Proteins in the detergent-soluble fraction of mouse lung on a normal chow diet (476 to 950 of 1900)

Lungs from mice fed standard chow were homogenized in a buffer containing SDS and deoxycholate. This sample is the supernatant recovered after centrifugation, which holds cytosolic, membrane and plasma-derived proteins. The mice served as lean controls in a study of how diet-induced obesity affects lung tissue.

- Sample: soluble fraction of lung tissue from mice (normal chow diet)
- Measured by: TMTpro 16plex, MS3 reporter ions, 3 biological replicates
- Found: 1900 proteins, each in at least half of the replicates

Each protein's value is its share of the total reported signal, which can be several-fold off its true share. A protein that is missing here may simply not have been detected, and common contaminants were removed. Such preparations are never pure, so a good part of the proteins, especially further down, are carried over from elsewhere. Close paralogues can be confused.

Pak2: 0.025%, known location: cytoplasm and nucleus; Dag1: 0.025%, known location: secreted and extracellular space; Cct7: 0.025%, known location: cytoplasm; Snx1: 0.024%, known location: endosome membrane and Golgi; Adk: 0.024%, known location: nucleus and cytoplasm; Cct8: 0.024%, known location: cytoplasm and cytoskeleton; Rack1: 0.024%, known location: cell membrane and cytoplasm; Atp5pd: 0.024%, known location: mitochondrion; Gpx4: 0.024%, known location: mitochondrion and cytoplasm; Khsrp: 0.024%, known location: nucleus and cytoplasm; Mvp: 0.024%, known location: cytoplasm and nucleus; Rras: 0.024%, known location: cell membrane; Aldh3a1: 0.024%, known location: cytoplasm; Sri: 0.024%, known location: cytoplasm and sarcoplasmic reticulum membrane; Hnrnpc: 0.023%, known location: nucleus; Tpm3: 0.023%, known location: cytoplasm and cytoskeleton; Hnrnpm: 0.023%, known location: nucleus; Dusp3: 0.023%, known location: nucleus and cytoplasm; Cttn: 0.023%, known location: cytoplasm and cytoskeleton; Camp: 0.023%, known location: secreted and vesicle; Dnaja1: 0.023%, known location: membrane and cytoplasm.
Myzap: 0.023%, known location: cytoplasm and cytoskeleton; Rnh1: 0.023%, known location: cytoplasm and nucleus; Arf1/Arf3: 0.023%, known location: Golgi and synapse; Rps3a: 0.023%, known location: cytoplasm and nucleus; Cab39: 0.023%, known location: cytoplasm; Gdi1: 0.023%, known location: cytoplasm and Golgi; Hadh: 0.023%, known location: mitochondrion and nucleus; Cstb: 0.023%, known location: cytoplasm; Atp5f1c: 0.023%, known location: mitochondrion; Ivd: 0.023%, known location: mitochondrion; Dctn1: 0.022%, known location: cytoplasm and cytoskeleton; Atp5pb: 0.022%, known location: mitochondrion; Entpd1: 0.022%, known location: membrane and caveola; Ostf1: 0.022%, known location: cytoplasm; Eef1d: 0.022%, known location: nucleus; Ube2v1: 0.022%, known location: nucleus; S100a13: 0.022%, known location: cytoplasm and secreted; Efhd2: 0.022%, known location: membrane raft; Rab2a: 0.022%, known location: endoplasmic reticulum and melanosome; Eef1g: 0.022%; Atp2b1: 0.022%, known location: cell membrane and basolateral cell membrane.
Rps18: 0.022%, known location: cytoplasm; Asah1: 0.022%, known location: lysosome and secreted; Ftl1: 0.022%, known location: cytoplasm and cytoplasmic vesicle; Gbp2: 0.021%, known location: cytoplasmic vesicle membrane and Golgi; Eif3a: 0.021%, known location: cytoplasm and cytoskeleton; Dbnl: 0.021%, known location: cytoplasm and cytoskeleton; Fn1: 0.021%, known location: secreted and extracellular space; Serping1: 0.021%, known location: secreted; Chi3l1: 0.021%, known location: secreted and extracellular space; Arpc2: 0.021%, known location: cytoplasm and cytoskeleton; Dnm2: 0.021%, known location: cytoplasm and cytoskeleton; Sec31a: 0.021%, known location: cytoplasm and cytoplasmic vesicle; Stx7: 0.021%, known location: early endosome membrane; Myo1d: 0.021%, known location: cytoplasm and perikaryon; Hp1bp3: 0.021%, known location: nucleus and chromosome; Tardbp: 0.021%, known location: nucleus and cytoplasm; Alyref: 0.021%, known location: nucleus and cytoplasm; Cyp2b9: 0.021%, known location: endoplasmic reticulum and microsome membrane; Dek: 0.021%, known location: nucleus; Tnnt2: 0.021%; Lama5: 0.021%, known location: secreted and extracellular space.
Rpl23a: 0.021%, known location: cytoplasm and nucleus; Gmfb: 0.021%; Cryab: 0.02%, known location: cytoplasm and cytosol; Gimap4: 0.02%, known location: cytoplasm and cytosol; Eef1b: 0.02%; Igkc: 0.02%; Pgm1: 0.02%, known location: cytoplasm; Dbi: 0.02%, known location: endoplasmic reticulum and Golgi; Isg15: 0.02%, known location: cytoplasm and secreted; Dnaja2: 0.02%, known location: membrane; Atl3: 0.02%, known location: endoplasmic reticulum; Gyg1: 0.02%, known location: cytoplasm and nucleus; H1-1: 0.02%, known location: nucleus and chromosome; Arcn1: 0.02%, known location: cytoplasm and Golgi; Serpinb1a: 0.02%, known location: secreted and cytoplasm; Suclg1: 0.02%, known location: mitochondrion; Gstk1: 0.02%, known location: mitochondrion; G6pdx: 0.02%, known location: cytoplasm and cytosol; Carhsp1: 0.02%, known location: cytoplasm and p-body; Stmn1: 0.02%, known location: cytoplasm and cytoskeleton; Cyp2b10: 0.02%, known location: endoplasmic reticulum and microsome membrane.
Arpc1b: 0.02%, known location: cytoplasm and cytoskeleton; Lpp: 0.019%, known location: nucleus and cytoplasm; Atp5mj: 0.019%, known location: mitochondrion; Fkbp1a: 0.019%, known location: cytoplasm and cytosol; Ckm: 0.019%, known location: cytoplasm; Mtpn: 0.019%, known location: cytoplasm and nucleus; Ptges3: 0.019%, known location: cytoplasm; Gna13: 0.019%, known location: membrane and melanosome; Lrp1: 0.019%, known location: cell membrane and membrane; Nt5e: 0.019%, known location: cell membrane; Hpcal1: 0.019%, known location: membrane; Rpl18a: 0.019%, known location: cytoplasm; Cd93: 0.019%, known location: cell membrane; Itgb2: 0.019%, known location: cell membrane and membrane raft; Rpn2: 0.019%, known location: endoplasmic reticulum; Lims1: 0.019%, known location: cell junction and focal adhesion; Phpt1: 0.019%, known location: cytoplasm; Nap1l1: 0.019%, known location: nucleus and cytoplasm; Acsl1: 0.019%, known location: mitochondrion and peroxisome; Sh3bgrl: 0.018%, known location: cytoplasm and cytosol; Ppid: 0.018%, known location: cytoplasm and nucleus.
Cisd1: 0.018%, known location: mitochondrion; Dpysl3: 0.018%, known location: cytoplasm and cell projection; Arpc5: 0.018%, known location: cytoplasm and cytoskeleton; Gnaq: 0.018%, known location: cell membrane and Golgi; Septin9: 0.018%, known location: cytoplasm and cytoskeleton; Rpl24: 0.018%, known location: cytoplasm; Pxn: 0.018%, known location: cytoplasm and cytoskeleton; Ugt1a6/Ugt1a9/Ugt2b17/…: 0.018%, known location: microsome and endoplasmic reticulum; Apeh: 0.018%, known location: cytoplasm; Rbmxl1: 0.018%, known location: nucleus; Maoa: 0.018%, known location: mitochondrion; Psmc5: 0.018%, known location: cytoplasm and nucleus; Esam: 0.018%, known location: cell junction and adherens junction; Eloc: 0.018%, known location: nucleus; Acot2: 0.018%, known location: mitochondrion; Rcn2: 0.018%, known location: endoplasmic reticulum; Acadm: 0.018%, known location: mitochondrion; Rps5: 0.018%, known location: cytoplasm and nucleus; Rasip1: 0.018%, known location: cytoplasm and perinuclear region; Lap3: 0.018%, known location: cytoplasm; Oxct1: 0.018%, known location: mitochondrion.
Rpl3: 0.018%, known location: nucleus and nucleolus; Fabp3: 0.018%, known location: cytoplasm; Psma6: 0.018%, known location: cytoplasm and nucleus; Actr1b: 0.018%, known location: cytoplasm and cytoskeleton; Atp6v1a: 0.017%, known location: cytoplasm and cytosol; Hdlbp: 0.017%, known location: cytoplasm and nucleus; Rpl13: 0.017%, known location: cytoplasm; Rhoa/Rhoc: 0.017%, known location: cell membrane and cytoplasm; Lsp1: 0.017%, known location: cell membrane; Ssb: 0.017%, known location: nucleus; Nudc: 0.017%, known location: cytoplasm and cytoskeleton; Rab10: 0.017%, known location: cytoplasmic vesicle membrane and Golgi; Lama4: 0.017%, known location: secreted and extracellular space; Uqcrc1: 0.017%, known location: mitochondrion; Erp44: 0.017%, known location: endoplasmic reticulum; Tmed10: 0.017%, known location: endoplasmic reticulum and Golgi; H2-K1: 0.017%, known location: membrane; Phb1: 0.017%, known location: mitochondrion and nucleus; Hspa12b: 0.017%; Vamp8: 0.017%, known location: lysosome and late endosome membrane; Nherf1: 0.017%, known location: cytoplasm and apical cell membrane.
Capzb: 0.017%, known location: cytoplasm and cytoskeleton; Nckap1: 0.017%, known location: cell membrane and cell projection; Lyn: 0.017%, known location: cell membrane and nucleus; Prkaca: 0.017%, known location: cytoplasm and cell membrane; Rala: 0.017%, known location: cell membrane and cleavage furrow; Psmd2: 0.017%; Hibadh: 0.016%, known location: mitochondrion; Pgrmc1: 0.016%, known location: microsome membrane and endoplasmic reticulum; Naxd: 0.016%, known location: mitochondrion; Napa: 0.016%, known location: cell membrane; Atp5po: 0.016%, known location: mitochondrion; Uqcrb: 0.016%, known location: mitochondrion; Serpinf2: 0.016%, known location: secreted; Psmc6: 0.016%, known location: cytoplasm and nucleus; Clu: 0.016%, known location: secreted and nucleus; Synm: 0.016%, known location: cytoplasm and cytoskeleton; Macroh2a2: 0.016%, known location: nucleus and chromosome; Atic: 0.016%, known location: cytoplasm and cytosol; Eif1/Eif1b: 0.016%, known location: cytoplasm; Dynll2: 0.016%, known location: cytoplasm and cytoskeleton; Cmpk1: 0.016%, known location: nucleus and cytoplasm.
Acadvl: 0.016%, known location: mitochondrion; Ddah1: 0.016%; Tmcc2: 0.016%, known location: endoplasmic reticulum; Hnrnph1: 0.016%, known location: nucleus and nucleoplasm; Plg: 0.016%, known location: secreted; Cct5: 0.016%, known location: cytoplasm and cytoskeleton; Vapa: 0.016%, known location: endoplasmic reticulum and cell membrane; Psma3: 0.016%, known location: cytoplasm and nucleus; Arhgdib: 0.016%, known location: cytoplasm and cytosol; Snx2: 0.016%, known location: early endosome membrane and cell projection; Serbp1: 0.016%, known location: cytoplasm and nucleus; Hspa1a/Hspa1b: 0.016%, known location: cytoplasm and nucleus; Thbs1: 0.015%, known location: secreted and cell surface; Ppm1f: 0.015%; Pcmt1: 0.015%, known location: cytoplasm and cytosol; Ctsd: 0.015%, known location: lysosome and melanosome; H2-Q10: 0.015%, known location: membrane; Cotl1: 0.015%, known location: cytoplasm and cytoskeleton; Rab5a: 0.015%, known location: cell membrane and early endosome membrane; Snd1: 0.015%, known location: cytoplasm and nucleus; Cfh: 0.015%, known location: secreted.
Ddx1: 0.015%, known location: nucleus and cytoplasm; Mup18/Mup1/Mup6/…: 0.015%, known location: secreted; Cdc37: 0.015%, known location: cytoplasm; Arpc3: 0.015%, known location: cytoplasm and cytoskeleton; Got1: 0.015%, known location: cytoplasm; Atp6v1b2: 0.015%, known location: apical cell membrane and melanosome; Lamb1: 0.015%, known location: secreted and extracellular space; Tpd52l2: 0.015%; Psmd4: 0.015%; Pitpna: 0.015%, known location: cytoplasm and nucleus; Naca: 0.015%, known location: cytoplasm and nucleus; Rpl7a: 0.015%, known location: cytoplasm; Gpd2: 0.015%, known location: mitochondrion; Pdlim1: 0.015%, known location: cytoplasm and cytoskeleton; Atp2a3: 0.014%, known location: endoplasmic reticulum and sarcoplasmic reticulum membrane; Rbbp4: 0.014%, known location: nucleus and chromosome; Rps6ka1: 0.014%, known location: nucleus and cytoplasm; Rab14: 0.014%, known location: recycling endosome and early endosome membrane; Arrb1: 0.014%, known location: cytoplasm and nucleus; Afdn: 0.014%, known location: cell junction and adherens junction; Pecam1: 0.014%, known location: cell membrane and membrane raft.
Pura: 0.014%, known location: nucleus; Mfge8: 0.014%, known location: membrane and secreted; Nipsnap2: 0.014%, known location: mitochondrion and cytoplasm; Ca4: 0.014%, known location: cell membrane; Rps11: 0.014%, known location: cytoplasm and nucleus; Gpihbp1: 0.014%, known location: apical cell membrane and basolateral cell membrane; Acsf2: 0.014%, known location: mitochondrion; Psmb1: 0.014%, known location: cytoplasm and nucleus; Ipo5: 0.014%, known location: cytoplasm and nucleus; Psmd1: 0.014%; Anxa7: 0.014%; Acaa1a: 0.014%, known location: peroxisome; Gbe1: 0.014%; Copa: 0.014%, known location: cytoplasm and Golgi; Mbnl1/Mbnl3: 0.014%, known location: nucleus and cytoplasm; Lyve1: 0.014%, known location: membrane; Hsd17b10: 0.014%, known location: mitochondrion; Niban1: 0.014%, known location: cytoplasm and membrane; Qdpr: 0.014%; Cfl2: 0.014%, known location: nucleus and cytoplasm; Tmod1: 0.014%, known location: cytoplasm and cytoskeleton.
Ppp1r12a: 0.014%, known location: cytoplasm and cytoskeleton; Crk: 0.014%, known location: cytoplasm and cell membrane; Hnrnpdl: 0.014%, known location: nucleus and cytoplasm; Ighg2b: 0.014%, known location: cell membrane and secreted; Capg: 0.014%, known location: nucleus and cytoplasm; Mecp2: 0.014%, known location: nucleus; Lyz2: 0.013%, known location: secreted; Cox7a2: 0.013%, known location: mitochondrion; St13: 0.013%, known location: cytoplasm; Nras/Hras: 0.013%, known location: cell membrane and Golgi; Dync1i2: 0.013%, known location: cytoplasm and cytoskeleton; Srsf4/Srsf6: 0.013%, known location: nucleus; Sftpd: 0.013%, known location: secreted and extracellular space; Dnajc8: 0.013%, known location: nucleus; Rps9: 0.013%, known location: cytoplasm and nucleus; Cav2: 0.013%, known location: nucleus and cytoplasm; Hdgfl3: 0.013%, known location: nucleus; Flot2: 0.013%, known location: cell membrane and membrane; Gclc: 0.013%; Esd: 0.013%, known location: cytoplasm and cytoplasmic vesicle; Ak2: 0.013%, known location: mitochondrion.
Cldn18: 0.013%, known location: cell junction and tight junction; Gypc/Cntnap2: 0.013%, known location: cell membrane; Eprs1: 0.013%, known location: cytoplasm and cytosol; Erh: 0.013%, known location: nucleus; Mat2a: 0.013%; Sdhb: 0.013%, known location: mitochondrion; Txndc5: 0.013%, known location: endoplasmic reticulum; Nampt: 0.013%, known location: nucleus and cytoplasm; Bphl: 0.013%, known location: mitochondrion; Twf2: 0.013%, known location: cytoplasm and cytoskeleton; Ndufv1: 0.013%, known location: mitochondrion; Rps8: 0.013%, known location: cytoplasm and membrane; Cd9: 0.013%, known location: cell membrane and membrane; Chchd3: 0.013%, known location: mitochondrion and cytoplasm; Prkar1a: 0.013%, known location: cell membrane; Fkbp2: 0.013%, known location: endoplasmic reticulum; Nap1l4: 0.013%, known location: nucleus and cytoplasm; Esyt2: 0.013%, known location: cell membrane and endoplasmic reticulum; Hmgn2: 0.013%, known location: nucleus and cytoplasm; Lrg1: 0.013%; Sar1b: 0.013%, known location: endoplasmic reticulum and Golgi.
Vps4b/Vps4a: 0.013%, known location: late endosome membrane; Tpt1: 0.012%, known location: cytoplasm; Capza1: 0.012%, known location: cytoplasm and cytoskeleton; Atp5pf: 0.012%, known location: mitochondrion; Septin8: 0.012%, known location: cytoplasm and cytoskeleton; Numa1: 0.012%, known location: nucleus and nucleoplasm; Ap1b1: 0.012%, known location: cytoplasmic vesicle and clathrin-coated vesicle membrane; Mapk1: 0.012%, known location: cytoplasm and cytoskeleton; Rai14: 0.012%, known location: cytoplasm and cytoskeleton; Idh3b: 0.012%; Vps35: 0.012%, known location: cytoplasm and membrane; Pcca: 0.012%, known location: mitochondrion; Copb1: 0.012%, known location: cytoplasm and Golgi; Jcad: 0.012%, known location: cell junction and adherens junction; Rps24: 0.012%, known location: cytoplasm and nucleus; Slc25a12: 0.012%, known location: mitochondrion; Pgls: 0.012%, known location: cytoplasm; Adsl: 0.012%; Rps27/Rps27l: 0.012%, known location: cytoplasm and nucleus; Uggt1: 0.012%, known location: endoplasmic reticulum; Epb41l5: 0.012%, known location: cytoplasm and cell junction.
Xpo1: 0.012%, known location: cytoplasm and nucleus; Rps14: 0.012%, known location: cytoplasm and nucleus; Ppp1cb: 0.012%, known location: cytoplasm and nucleus; Diaph1: 0.012%, known location: cell membrane and cell projection; Trim28: 0.012%, known location: nucleus; Copb2: 0.012%, known location: cytoplasm and cytosol; Rbm3: 0.012%, known location: nucleus and cytoplasm; Gstz1: 0.012%, known location: cytoplasm; Blmh: 0.012%, known location: cytoplasm and cytoplasmic granule; Dynlrb1: 0.011%, known location: cytoplasm and cytoskeleton; Hint1: 0.011%, known location: cytoplasm and nucleus; Pde5a: 0.011%; Ube2n: 0.011%, known location: nucleus and cytoplasm; Rab5c: 0.011%, known location: cell membrane and early endosome membrane; Cemip2: 0.011%, known location: cell membrane; Ranbp1: 0.011%; Itih2: 0.011%, known location: secreted; Rps12: 0.011%, known location: nucleus and nucleolus; Vps29: 0.011%, known location: cytoplasm and membrane; Tpd52: 0.011%; Aox3: 0.011%, known location: cytoplasm.
Sntb2: 0.011%, known location: membrane and cytoplasmic vesicle; Fus: 0.011%, known location: nucleus; F13a1: 0.011%, known location: cytoplasm and secreted; Ptgis: 0.011%, known location: endoplasmic reticulum; Cops2: 0.011%, known location: cytoplasm and nucleus; Podxl: 0.011%, known location: apical cell membrane and cell projection; Cdh13: 0.011%, known location: cell membrane and cytoplasm; Gpx1: 0.011%, known location: cytoplasm and mitochondrion; Rtn1: 0.011%, known location: endoplasmic reticulum and Golgi; B2m: 0.011%, known location: secreted; Lrrc59: 0.011%, known location: microsome membrane and endoplasmic reticulum; Dcps: 0.011%, known location: cytoplasm and nucleus; Pea15: 0.011%, known location: cytoplasm; Acss1: 0.011%, known location: mitochondrion; Fdps: 0.011%, known location: cytoplasm; Chmp4b: 0.011%, known location: cytoplasm and cytosol; Septin4: 0.011%, known location: cytoplasm and cell projection; Cbx3: 0.011%, known location: nucleus; Rab35: 0.011%, known location: cell membrane and membrane; Ighg1: 0.011%, known location: cell membrane; Arl8a/Arl8b: 0.011%, known location: late endosome membrane and lysosome.
Icam2: 0.011%, known location: membrane and cell projection; Rpl23: 0.011%, known location: cytoplasm; Mpp1: 0.011%, known location: cell membrane and cell projection; Arpc4: 0.011%, known location: cytoplasm and cytoskeleton; Psmc2: 0.011%, known location: cytoplasm; Nmt1: 0.011%, known location: cytoplasm and cytosol; Sfxn3: 0.011%, known location: mitochondrion; Rab6a: 0.011%, known location: Golgi and cytoplasmic vesicle; Psma2: 0.011%, known location: cytoplasm and nucleus; Rps15a: 0.011%, known location: cytoplasm and nucleus; Txndc17: 0.011%, known location: cytoplasm; Aldh4a1: 0.011%, known location: mitochondrion; Aldh7a1: 0.011%, known location: cytoplasm and cytosol; Snx6: 0.01%, known location: early endosome membrane and cytoplasmic vesicle; Skp1: 0.01%; Pfkl: 0.01%, known location: cytoplasm; Rpl29: 0.01%, known location: cytoplasm; Nutf2: 0.01%, known location: cytoplasm and cytosol; Dpp4: 0.01%, known location: secreted and cell membrane; RTRAF: 0.01%, known location: nucleus and cytoplasm; Nars1: 0.01%, known location: cytoplasm.
Copg1: 0.01%, known location: cytoplasm and cytosol; Gucy1b1: 0.01%, known location: cytoplasm; Gstt2: 0.01%, known location: cytoplasm and cytosol; Nucb1: 0.01%, known location: Golgi and cytoplasm; Phb2: 0.01%, known location: mitochondrion and cytoplasm; Tmpo: 0.01%, known location: nucleus and chromosome; Aldh3a2: 0.01%, known location: membrane and microsome membrane; Hsd17b11: 0.01%, known location: endoplasmic reticulum and lipid droplet; Ppp1r7: 0.01%, known location: nucleus; Lman1: 0.01%, known location: endoplasmic reticulum and Golgi; Srsf1: 0.01%, known location: cytoplasm and nucleus; Ppp3ca/Ppp3cc/Ppp3cb: 0.01%, known location: cytoplasm and cell membrane; Psme2: 0.01%; Cul1: 0.01%; F2: 0.01%; Saa1: 0.01%, known location: secreted; Hnrnpul2: 0.0099%, known location: nucleus; Cbr3: 0.0099%, known location: cytoplasm; Fbln5: 0.0098%, known location: secreted and extracellular space; Clic3: 0.0098%, known location: nucleus and membrane; Actr1a: 0.0097%, known location: cytoplasm and cytoskeleton.
Cavin3: 0.0097%, known location: cytoplasm and cytosol; Ptma: 0.0097%, known location: nucleus; Rpl26: 0.0097%, known location: cytoplasm; Me1: 0.0097%, known location: cytoplasm; Dhx9: 0.0097%, known location: nucleus and nucleoplasm; Mapk3: 0.0097%, known location: cytoplasm and nucleus; Lamp2: 0.0096%, known location: lysosome and endosome membrane; Top2b: 0.0096%, known location: nucleus and nucleolus; Eps15: 0.0095%, known location: cytoplasm and cell membrane; Dnm1l: 0.0095%, known location: cytoplasm and cytosol; Pnp: 0.0095%, known location: cytoplasm; Hcls1: 0.0095%, known location: mitochondrion; Cltb: 0.0095%, known location: cytoplasmic vesicle membrane and membrane; Nsfl1c: 0.0095%, known location: nucleus and Golgi; Aifm1: 0.0095%, known location: mitochondrion and cytoplasm; Tecr: 0.0094%, known location: endoplasmic reticulum; Eif3c: 0.0094%, known location: cytoplasm; Gda: 0.0094%; Pygm: 0.0094%; Ap2a1: 0.0093%, known location: cell membrane and membrane; Tubb4a: 0.0093%, known location: cytoplasm and cytoskeleton.
Nqo2: 0.0093%, known location: cytoplasm; C5: 0.0093%, known location: secreted and target cell membrane; Stom: 0.0093%, known location: cell membrane and cytoplasm; Tns2: 0.0093%, known location: cell junction and focal adhesion; Rpl12: 0.0092%, known location: cytoplasm; Npepps: 0.0092%, known location: cytoplasm and cytosol; Farsa: 0.0092%, known location: cytoplasm; Ppp3r1: 0.0092%, known location: cytoplasm and cytosol; Pmm2: 0.0092%, known location: cytoplasm; Pdlim5: 0.0092%, known location: postsynaptic density and presynapse; Map2k1: 0.0092%, known location: cytoplasm and cytoskeleton; Rps28: 0.0091%, known location: cytoplasm and cytosol; Rps21: 0.0091%, known location: cytoplasm and cytosol; Lxn: 0.0091%, known location: cytoplasm; Tuba4a: 0.0091%, known location: cytoplasm and cytoskeleton; Pdlim2: 0.0091%, known location: cytoplasm and cytoskeleton; Fabp4: 0.0091%, known location: cytoplasm and nucleus; Flii: 0.009%, known location: nucleus and cytoplasm; Plin3: 0.009%, known location: lipid droplet and endosome membrane; Mapt: 0.009%, known location: cytoplasm and cytosol; Ddt: 0.009%, known location: cytoplasm.
Nsf: 0.009%, known location: cytoplasm; Camk2d: 0.009%, known location: cell membrane and sarcolemma; Psmc4: 0.009%, known location: cytoplasm and nucleus; Atp1b1: 0.009%, known location: cell membrane and apical cell membrane; Etfdh: 0.009%, known location: mitochondrion; Api5: 0.009%, known location: nucleus and cytoplasm; Akr1c14: 0.0089%; U2af2: 0.0089%, known location: nucleus; Eif4a2: 0.0089%; Slk: 0.0089%, known location: cytoplasm; Crkl: 0.0089%; Lin7c: 0.0088%, known location: cell membrane and basolateral cell membrane; Epb42: 0.0088%, known location: cell membrane and cytoplasm; Sftpb: 0.0088%, known location: secreted and extracellular space; Rpl19: 0.0088%, known location: cytoplasm; Pdha1: 0.0087%, known location: mitochondrion; Mtdh: 0.0087%, known location: endoplasmic reticulum and nucleus; Lcn2: 0.0087%, known location: secreted and cytoplasmic granule lumen; Cast: 0.0087%; Sh3glb1: 0.0087%, known location: cytoplasm and Golgi; Rpl11: 0.0087%, known location: nucleus and nucleolus.
Itpa: 0.0087%, known location: cytoplasm; Atp5f1d: 0.0087%, known location: mitochondrion; Rnpep: 0.0087%, known location: secreted; Rbp4: 0.0086%, known location: secreted; Acsl5: 0.0086%, known location: mitochondrion and endoplasmic reticulum; Nedd4: 0.0086%, known location: cytoplasm and nucleus; Actn2: 0.0086%, known location: cytoplasm and myofibril; Psmb7: 0.0086%, known location: cytoplasm and nucleus; S100a10: 0.0086%; Acp1: 0.0086%, known location: cytoplasm; Elavl1: 0.0085%, known location: cytoplasm and nucleus; S100g: 0.0085%; Cdh1: 0.0085%, known location: cell junction and adherens junction; Scarb2: 0.0084%, known location: lysosome; Mpo: 0.0084%, known location: lysosome; Eif4b: 0.0084%; Ppp1r14a: 0.0084%, known location: cytoplasm; Psmd11: 0.0084%; Psma4: 0.0084%, known location: cytoplasm and nucleus; Kars1: 0.0084%, known location: cytoplasm and cytosol; Uqcrq: 0.0083%, known location: mitochondrion.
Tars1: 0.0083%, known location: cytoplasm; Anpep: 0.0083%, known location: cell membrane; Serpina3n: 0.0083%, known location: secreted; Cnpy2: 0.0083%, known location: endoplasmic reticulum; Psmb4: 0.0083%, known location: cytoplasm and nucleus; Bzw1: 0.0083%; Sod3: 0.0083%, known location: secreted and extracellular space; Cpne1: 0.0082%, known location: nucleus and cytoplasm; Eps8l2: 0.0082%, known location: cytoplasm and cell projection; Eftud2: 0.0082%, known location: nucleus; Ifi47: 0.0082%; Nes: 0.0082%; Slc3a2: 0.0082%, known location: apical cell membrane and cell membrane.